Title: Protein differences between large cell neuroendocrine carcinoma and adenocarcinoma of the human lung (1 to 238 of 2385)

Resected human lung tumours were analysed by deep quantitative proteomics, and large cell neuroendocrine carcinomas were compared with adenocarcinomas. Large cell neuroendocrine carcinoma is an aggressive high-grade tumour with neuroendocrine differentiation, related to small cell lung cancer. Adenocarcinoma keeps features of the glandular and alveolar lung epithelium.

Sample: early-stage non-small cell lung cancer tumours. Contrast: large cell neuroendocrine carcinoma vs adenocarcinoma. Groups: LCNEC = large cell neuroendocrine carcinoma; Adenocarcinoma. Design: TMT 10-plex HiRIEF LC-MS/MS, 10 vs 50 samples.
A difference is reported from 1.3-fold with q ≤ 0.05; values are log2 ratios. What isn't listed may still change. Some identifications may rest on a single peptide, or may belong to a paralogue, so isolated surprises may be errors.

Of 11647 proteins tested, 1398 were higher and 987 lower in “LCNEC” than in “Adenocarcinoma”.

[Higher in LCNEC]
Homeobox protein Hox-B9 (HOXB9) [P17482]: +3.6; Transcription elongation factor A protein-like 2 (TCEAL2) [Q9H3H9]: +3.2; Tubulin beta-2B chain (TUBB2B) [Q9BVA1]: +3.0; Zinc finger matrin-type protein 4 (ZMAT4) [Q9H898]: +2.9; Endophilin-A1 (SH3GL2) [Q99962]: +2.8; Insulinoma-associated protein 1 (INSM1) [Q01101]: +2.8; Zinc finger protein neuro-d4 (DPF1) [Q92782]: +2.7; Kinesin heavy chain isoform 5C (KIF5C) [O60282]: +2.7; Secretogranin-3 (SCG3) [Q8WXD2]: +2.6; prospero homeobox 1 (PROX1) [ENSP00000261454.4]: +2.6.
dopa decarboxylase (DDC) [ENSP00000479110.1]: +2.6; Very long chain fatty acid elongase 2 (ELOVL2) [Q9NXB9]: +2.5; Transgelin-3 (TAGLN3) [Q9UI15]: +2.5; Suppression of tumorigenicity 18 protein (ST18) [O60284]: +2.4; Acyl-CoA-binding domain-containing protein 7 (ACBD7) [Q8N6N7]: +2.3; Secretagogin (SCGN) [O76038]: +2.3; E3 ubiquitin-protein ligase TRIM9 (TRIM9) [Q9C026]: +2.3; ELAV-like protein 2 (ELAVL2) [Q12926]: +2.3; ELAV-like protein 4 (ELAVL4) [P26378]: +2.2; Synapsin-1 (SYN1) [P17600]: +2.2.
Homeobox protein SIX2 (SIX2) [Q9NPC8]: +2.2; Myelin transcription factor 1 (MYT1) [Q01538]: +2.1; Delta-like protein 3 (DLL3) [Q9NYJ7]: +2.1; Protein phosphatase 1E (PPM1E) [Q8WY54]: +2.1; kinesin family member 1A (KIF1A) [ENSP00000322791.7]: +2.1; Uracil-DNA glycosylase (UNG) [P13051]: +2.1; adaptor related protein complex 3 beta 2 subunit (AP3B2) [ENSP00000261722.3]: +2.1; Protein Wnt-11 (WNT11) [O96014]: +2.1; DNA replication factor Cdt1 (CDT1) [Q9H211]: +2.1; WD repeat-containing protein 17 (WDR17) [Q8IZU2]: +2.0.
Cadherin-2 (CDH2) [P19022]: +2.0; Zinc finger protein 711 (ZNF711) [Q9Y462]: +2.0; Paraneoplastic antigen Ma3 (PNMA3) [Q9UL41]: +1.9; von Willebrand factor A domain containing 5B2 (VWA5B2) [ENSP00000273794.5]: +1.9; Ephrin type-A receptor 7 (EPHA7) [Q15375]: +1.9; Neuronal pentraxin-1 (NPTX1) [Q15818]: +1.9; Kinesin-like protein KIFC1 (KIFC1) [Q9BW19]: +1.9; Ras-related protein Rab-3B (RAB3B) [P20337]: +1.9; REST corepressor 2 (RCOR2) [Q8IZ40]: +1.9; Transcription factor E2F1 (E2F1) [Q01094]: +1.9.
Bile salt-activated lipase (CEL) [P19835]: +1.8; Synaptic vesicle glycoprotein 2A (SV2A) [Q7L0J3]: +1.8; Delta-like protein 1 (DLL1) [O00548]: +1.8; Cell division cycle-associated 7-like protein (CDCA7L) [Q96GN5]: +1.8; Sodium-coupled neutral amino acid transporter 3 (SLC38A3) [Q99624]: +1.8; Zinc finger protein 697 (ZNF697) [Q5TEC3]: +1.8; EYA transcriptional coactivator and phosphatase 2 (EYA2) [ENSP00000321590.6]: +1.8; cyclin dependent kinase inhibitor 2A (CDKN2A) [ENSP00000464202.1]: +1.8; Serine protease FAM111B (FAM111B) [Q6SJ93]: +1.8; Secretogranin-2 (SCG2) [P13521]: +1.8.
Kinesin-like protein KIF18B (KIF18B) [Q86Y91]: +1.7; Neuroendocrine convertase 1 (PCSK1) [P29120]: +1.7; Phytanoyl-CoA hydroxylase-interacting protein-like (PHYHIPL) [Q96FC7]: +1.7; Protein FAM83F (FAM83F) [Q8NEG4]: +1.7; neural cell adhesion molecule 1 (NCAM1) [ENSP00000384055.3]: +1.7; Homeobox protein Hox-B6 (HOXB6) [P17509]: +1.7; N-acetylaspartylglutamate synthase A (RIMKLA) [Q8IXN7]: +1.7; RNA-binding protein Musashi homolog 1 (MSI1) [O43347]: +1.7; Inactive dipeptidyl peptidase 10 (DPP10) [Q8N608]: +1.7; S-phase kinase-associated protein 2 (SKP2) [Q13309]: +1.7.
SPARC-related modular calcium-binding protein 1 (SMOC1) [Q9H4F8]: +1.7; Receptor-type tyrosine-protein phosphatase N2 (PTPRN2) [Q92932]: +1.7; Cell adhesion molecule 2 (CADM2) [Q8N3J6]: +1.7; Transcription factor E2F8 (E2F8) [A0AVK6]: +1.6; Protein CBFA2T2 (CBFA2T2) [O43439]: +1.6; Borealin (CDCA8) [Q53HL2]: +1.6; Shugoshin 1 (SGO1) [Q5FBB7]: +1.6; Centromere protein F (CENPF) [P49454]: +1.6; Neuronal cell adhesion molecule (NRCAM) [Q92823]: +1.6; Transcription factor RFX3 (RFX3) [P48380]: +1.6.
Sex comb on midleg-like protein 2 (SCML2) [Q9UQR0]: +1.6; stathmin 2 (STMN2) [ENSP00000430102.1]: +1.6; PC4 and SFRS1-interacting protein (PSIP1) [O75475]: +1.6; DEP domain-containing protein 1B (DEPDC1B) [Q8WUY9]: +1.6; E3 ubiquitin-protein ligase UHRF1 (UHRF1) [Q96T88]: +1.6; Spindlin-4 (SPIN4) [Q56A73]: +1.6; Glycine dehydrogenase (decarboxylating), mitochondrial (GLDC) [P23378]: +1.5; Cell division cycle 7-related protein kinase (CDC7) [O00311]: +1.5; Cell division cycle protein 20 homolog (CDC20) [Q12834]: +1.5; Centromere protein I (CENPI) [Q92674]: +1.5.
DNA replication licensing factor MCM2 (MCM2) [P49736]: +1.5; DNA (cytosine-5)-methyltransferase 3A (DNMT3A) [Q9Y6K1]: +1.5; Histone-lysine N-methyltransferase EZH2 (EZH2) [Q15910]: +1.5; DNA mismatch repair protein Msh6 (MSH6) [P52701]: +1.5; G kinase-anchoring protein 1 (GKAP1) [Q5VSY0]: +1.5; Sodium-coupled neutral amino acid symporter 1 (SLC38A1) [Q9H2H9]: +1.5; Protein timeless homolog (TIMELESS) [Q9UNS1]: +1.5; Homeobox protein Hox-B5 (HOXB5) [P09067]: +1.5; SIX homeobox 1 (SIX1) [ENSP00000247182.5]: +1.5; Protein ECT2 (ECT2) [Q9H8V3]: +1.5.
Homologous-pairing protein 2 homolog (PSMC3IP) [Q9P2W1]: +1.5; Kinesin-like protein KIF18A (KIF18A) [Q8NI77]: +1.5; Pleckstrin homology domain-containing family G member 4B (PLEKHG4B) [Q96PX9]: +1.5; Histone chaperone ASF1B (ASF1B) [Q9NVP2]: +1.5; Microtubule-associated protein 6 (MAP6) [Q96JE9]: +1.5; SKA complex subunit 1 (SKA1) [Q96BD8]: +1.5; Cellular retinoic acid-binding protein 1 (CRABP1) [P29762]: +1.5; Transcription elongation factor A protein-like 5 (TCEAL5) [Q5H9L2]: +1.5; Alpha-internexin (INA) [Q16352]: +1.5; Baculoviral IAP repeat-containing protein 5 (BIRC5) [O15392]: +1.5.
Targeting protein for Xklp2 (TPX2) [Q9ULW0]: +1.5; DNA primase small subunit (PRIM1) [P49642]: +1.5; Nucleolar and spindle-associated protein 1 (NUSAP1) [Q9BXS6]: +1.5; Fanconi anemia group B protein (FANCB) [Q8NB91]: +1.5; Protocadherin beta-8 (PCDHB8) [Q9UN66]: +1.5; PC4 and SFRS1 interacting protein 1 (PSIP1) [ENSP00000477077.1]: +1.4; fibronectin type III and SPRY domain containing 1 (FSD1) [ENSP00000473022.1]: +1.4; spermatogenesis associated 33 (SPATA33) [ENSP00000481797.1]: +1.4; DNA replication complex GINS protein PSF1 (GINS1) [Q14691]: +1.4; TIMELESS-interacting protein (TIPIN) [Q9BVW5]: +1.4.
DNA (cytosine-5)-methyltransferase 3B (DNMT3B) [Q9UBC3]: +1.4; aurora kinase B (AURKB) [ENSP00000463636.1]: +1.4; Sine oculis-binding protein homolog (SOBP) [A7XYQ1]: +1.4; Tripartite motif-containing protein 72 (TRIM72) [Q6ZMU5]: +1.4; Centromere protein R (ITGB3BP) [Q13352]: +1.4; Non-selective voltage-gated ion channel VDAC3 (VDAC3) [Q9Y277]: +1.4; DNA replication licensing factor MCM6 (MCM6) [Q14566]: +1.4; N-acetyl-beta-glucosaminyl-glycoprotein 4-beta-N-acetylgalactosaminyltransferase 1 (B4GALNT4) [Q76KP1]: +1.4; Rac GTPase-activating protein 1 (RACGAP1) [Q9H0H5]: +1.4.

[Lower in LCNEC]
Alpha-N-acetylgalactosaminide alpha-2,6-sialyltransferase 1 (ST6GALNAC1) [Q9NSC7]: -1.6; Bcl-2-like protein 15 (BCL2L15) [Q5TBC7]: -1.5; Sodium-dependent phosphate transport protein 2B (SLC34A2) [O95436]: -1.5; Napsin-A (NAPSA) [O96009]: -1.5; Anterior gradient protein 2 homolog (AGR2) [O95994]: -1.4; Choline transporter-like protein 4 (SLC44A4) [Q53GD3]: -1.4; Tetratricopeptide repeat protein 22 (TTC22) [Q5TAA0]: -1.3; G-protein coupled receptor 39 (GPR39) [O43194]: -1.3; Potassium channel subfamily K member 5 (KCNK5) [O95279]: -1.2; Monocarboxylate transporter 5 (SLC16A4) [O15374]: -1.2; Ras-related protein Rab-27B (RAB27B) [O00194]: -1.2; ATP-binding cassette sub-family C member 3 (ABCC3) [O15438]: -1.2.
15-hydroxyprostaglandin dehydrogenase [NAD(+)] (HPGD) [P15428]: -1.2; Breast carcinoma-amplified sequence 1 (BCAS1) [O75363]: -1.2; Specifically androgen-regulated gene protein (SARG) [Q9BW04]: -1.2; Small integral membrane protein 22 (SMIM22) [K7EJ46]: -1.2; Epidermal retinol dehydrogenase 2 (SDR16C5) [Q8N3Y7]: -1.2; Phosphatidylcholine:ceramide cholinephosphotransferase 2 (SGMS2) [Q8NHU3]: -1.2; STEAP4 metalloreductase (STEAP4) [ENSP00000394399.1]: -1.2; UPF0764 protein C16orf89 (C16orf89) [Q6UX73]: -1.2; Sphingosine-1-phosphate phosphatase 2 (SGPP2) [Q8IWX5]: -1.1; Xanthine dehydrogenase/oxidase (XDH) [P47989]: -1.1; Rhomboid-related protein 2 (RHBDL2) [Q9NX52]: -1.1; Gastricsin (PGC) [P20142]: -1.1.
Mesothelin (MSLN) [Q13421]: -1.1; Hexokinase HKDC1 (HKDC1) [Q2TB90]: -1.1; Protein S100-A6 (S100A6) [P06703]: -1.1; Anterior gradient protein 3 (AGR3) [Q8TD06]: -1.1; Polymeric immunoglobulin receptor (PIGR) [P01833]: -1.1; Mucin-5B (MUC5B) [Q9HC84]: -1.1; ENSP00000481127.1: -1.1; UNC5C-like protein (UNC5CL) [Q8IV45]: -1.1; Ankyrin repeat and SOCS box protein 9 (ASB9) [Q96DX5]: -1.1; adenosylhomocysteinase like 2 (AHCYL2) [ENSP00000419717.1]: -1.1; Protein S100-A14 (S100A14) [Q9HCY8]: -1.1; Protein FAM83A (FAM83A) [Q86UY5]: -1.1.
Collagen alpha-2(VIII) chain (COL8A2) [P25067]: -1.0; Band 4.1-like protein 1 (EPB41L1) [Q9H4G0]: -1.0; Pulmonary surfactant-associated protein B (SFTPB) [P07988]: -1.0; Sciellin (SCEL) [O95171]: -1.0; calpastatin (CAST) [ENSP00000421130.1]: -1.0; Iodotyrosine deiodinase 1 (IYD) [Q6PHW0]: -1.0; Epidermal growth factor receptor kinase substrate 8-like protein 1 (EPS8L1) [Q8TE68]: -1.0; synaptotagmin like 2 (SYTL2) [ENSP00000489269.1]: -1.0; Oncostatin-M-specific receptor subunit beta (OSMR) [Q99650]: -1.0; Angiotensin-converting enzyme 2 (ACE2) [Q9BYF1]: -1.0; Protein S100-P (S100P) [P25815]: -1.0; Collagen alpha-1(X) chain (COL10A1) [Q03692]: -1.0.
Protein S100-A10 (S100A10) [P60903]: -1.0; Acyl-coenzyme A thioesterase 1 (ACOT1) [Q86TX2]: -1.0; Long-chain-fatty-acid--CoA ligase 5 (ACSL5) [Q9ULC5]: -1.0; Flavin-containing monooxygenase 5 (FMO5) [P49326]: -1.0; mucin 1, cell surface associated (MUC1) [ENSP00000480333.1]: -1.0; integrin subunit beta 6 (ITGB6) [ENSP00000408024.2]: -1.0; Serum paraoxonase/lactonase 3 (PON3) [Q15166]: -1.0; Pleckstrin homology-like domain family A member 2 (PHLDA2) [Q53GA4]: -1.0; Envoplakin (EVPL) [Q92817]: -1.0; cathepsin H (CTSH) [ENSP00000483303.1]: -1.0; Keratin, type II cytoskeletal 7 (KRT7) [P08729]: -1.0; lysophosphatidic acid receptor 1 (LPAR1) [ENSP00000445697.2]: -1.0.
Lipase member H (LIPH) [Q8WWY8]: -1.0; Prostasin (PRSS8) [Q16651]: -1.0; Tissue factor (F3) [P13726]: -1.0; Aldo-keto reductase family 1 member C2 (AKR1C2) [P52895]: -0.9; Phospholipid-transporting ATPase IH (ATP11A) [P98196]: -0.9; POC1B-GALNT4 readthrough (POC1B-GALNT4) [ENSP00000447852.1]: -0.9; T-cell surface glycoprotein CD1a (CD1A) [P06126]: -0.9; Protein AHNAK2 (AHNAK2) [Q8IVF2]: -0.9; C-type lectin domain family 4 member K (CD207) [Q9UJ71]: -0.9; BCL2 interacting protein like (BNIPL) [ENSP00000355333.5]: -0.9; Metastasis-associated in colon cancer protein 1 (MACC1) [Q6ZN28]: -0.9; Zinc finger protein 185 (ZNF185) [O15231]: -0.9.
E3 ubiquitin-protein ligase SH3RF2 (SH3RF2) [Q8TEC5]: -0.9; Homogentisate 1,2-dioxygenase (HGD) [Q93099]: -0.9; Regulator of microtubule dynamics protein 2 (RMDN2) [Q96LZ7]: -0.9; Calcium and integrin-binding protein 1 (CIB1) [Q99828]: -0.9; IgGFc-binding protein (FCGBP) [Q9Y6R7]: -0.9; solute carrier family 44 member 3 (SLC44A3) [ENSP00000436661.1]: -0.9; Adhesion G-protein coupled receptor D1 (ADGRD1) [Q6QNK2]: -0.9; SH2 domain-containing protein 4A (SH2D4A) [Q9H788]: -0.9; corin, serine peptidase (CORIN) [ENSP00000484087.1]: -0.9; Leucine-rich repeat neuronal protein 4 (LRRN4) [Q8WUT4]: -0.9; PDZK1-interacting protein 1 (PDZK1IP1) [Q13113]: -0.9; N-acetyllactosaminide beta-1,3-N-acetylglucosaminyltransferase 3 (B3GNT3) [Q9Y2A9]: -0.9.
major facilitator superfamily domain containing 4A (MFSD4A) [ENSP00000440183.2]: -0.9; pleckstrin homology domain containing A6 (PLEKHA6) [ENSP00000490720.2]: -0.9; Wnt family member 7B (WNT7B) [ENSP00000386781.1]: -0.9; Pulmonary surfactant-associated protein D (SFTPD) [P35247]: -0.9; Glycerol-3-phosphate dehydrogenase [NAD(+)], cytoplasmic (GPD1) [P21695]: -0.9; Lysophospholipase D GDPD3 (GDPD3) [Q7L5L3]: -0.9; BICD family-like cargo adapter 2 (BICDL2) [A1A5D9]: -0.9; Protein phosphatase Slingshot homolog 3 (SSH3) [Q8TE77]: -0.9; Sarcospan (SSPN) [Q14714]: -0.9; Annexin A9 (ANXA9) [O76027]: -0.9; Microtubule-associated tumor suppressor 1 (MTUS1) [Q9ULD2]: -0.9; Gasdermin-B (GSDMB) [Q8TAX9]: -0.8.
Thiol S-methyltransferase TMT1B (TMT1B) [Q6UX53]: -0.8; Cell adhesion molecule CEACAM6 (CEACAM6) [P40199]: -0.8; Periplakin (PPL) [O60437]: -0.8; Integrin beta-4 (ITGB4) [P16144]: -0.8; Bone morphogenetic protein 3 (BMP3) [P12645]: -0.8; Engulfment and cell motility protein 3 (ELMO3) [Q96BJ8]: -0.8; Nectin-4 (NECTIN4) [Q96NY8]: -0.8; Chloride channel protein 2 (CLCN2) [P51788]: -0.8; GTPase KRas (KRAS) [P01116]: -0.8; Adhesion G-protein coupled receptor G6 (ADGRG6) [Q86SQ4]: -0.8; dihydropyrimidinase like 2 (DPYSL2) [ENSP00000427985.2]: -0.8; Arfaptin-1 (ARFIP1) [P53367]: -0.8.
Carbonic anhydrase 13 (CA13) [Q8N1Q1]: -0.8; Dipeptidyl peptidase 4 (DPP4) [P27487]: -0.8; Phospholipase A2, membrane associated (PLA2G2A) [P14555]: -0.8; Solute carrier family 53 member 1 (XPR1) [Q9UBH6]: -0.8; regulator of hemoglobinization and erythroid cell expansion (RHEX) [ENSP00000474759.1]: -0.8; Sialate O-acetylesterase (SIAE) [Q9HAT2]: -0.8; Laminin subunit beta-3 (LAMB3) [Q13751]: -0.8; Probable D-lactate dehydrogenase, mitochondrial (LDHD) [Q86WU2]: -0.8; Cytosolic phospholipase A2 (PLA2G4A) [P47712]: -0.8; hemicentin 1 (HMCN1) [ENSP00000406205.1]: -0.8; Argininosuccinate lyase (ASL) [P04424]: -0.8.

The neuroendocrine tumours show a strong neuronal and secretory programme. This includes the transcription factor INSM1, the Notch ligand DLL3 (a therapeutic target in high-grade neuroendocrine lung cancer), secretogranin-3, secretagogin, dopa decarboxylase, synapsin-1 and the neuronal RNA-binding proteins ELAVL2 and ELAVL4. Adenocarcinoma markers such as napsin-A, SLC34A2, AGR2 and mesothelin are lower.